# ATP-dependent Clp protease ATP-binding subunit ClpX (clpX), Streptomyces coelicolor

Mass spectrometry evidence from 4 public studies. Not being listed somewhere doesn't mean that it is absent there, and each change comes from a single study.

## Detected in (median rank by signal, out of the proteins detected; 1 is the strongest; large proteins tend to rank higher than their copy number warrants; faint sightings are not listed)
- cultured cells; no. 720 of 1900 (4 studies, 680 to 1100)

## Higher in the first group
- 41 h vs 29 h after inoculation (after vs before phosphate depletion) [mycelium of Streptomyces coelicolor M145 from batch fermentations]: 1.8x (n=3)
- 65 h vs 33 h after inoculation (after vs before phosphate depletion) [mycelium of Streptomyces coelicolor M1152 from batch fermentations]: 2.4x (n=3)